## Chlamydomonas reinhardtii ADH1 (Dual function alcohol dehydrogenase / acetaldehyde dehydrogenase) [CHLRE_17g746997v5]

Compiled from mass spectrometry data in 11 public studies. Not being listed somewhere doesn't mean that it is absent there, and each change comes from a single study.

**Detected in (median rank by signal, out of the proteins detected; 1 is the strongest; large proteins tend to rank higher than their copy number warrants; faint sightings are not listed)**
- cultured cells	no. 180 of 1900 (9 studies, middle half 120 to 430)

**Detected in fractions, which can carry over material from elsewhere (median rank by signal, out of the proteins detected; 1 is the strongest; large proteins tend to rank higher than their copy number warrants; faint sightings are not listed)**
- cultured cells, thylakoid membranes	no. 230 of 1300 (1 study)

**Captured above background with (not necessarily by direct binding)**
- anti-HA pull-downs from Chlamydomonas reinhardtii cells; HA-tagged uS3 pull-down (chloramphenicol) vs wild-type untagged control pull-down: 8.2x (n=3)